# Drosophila melanogaster PIG-B, GPI mannosyltransferase 3

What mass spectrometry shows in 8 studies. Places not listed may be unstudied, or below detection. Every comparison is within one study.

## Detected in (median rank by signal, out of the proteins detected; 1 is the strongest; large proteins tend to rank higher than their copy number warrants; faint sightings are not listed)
* head	#1800 of 4600 (4 studies, 530 to 2400)
* larva	#2100 of 5100 (2 studies, 1600 to 2600)
* testis	#2800 of 5700 (1 study)
* prepupa	#3200 of 6900 (1 study)

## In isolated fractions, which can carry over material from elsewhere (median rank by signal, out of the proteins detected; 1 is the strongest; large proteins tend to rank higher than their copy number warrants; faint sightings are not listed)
* embryo, nucleus	#830 of 3600 (1 study)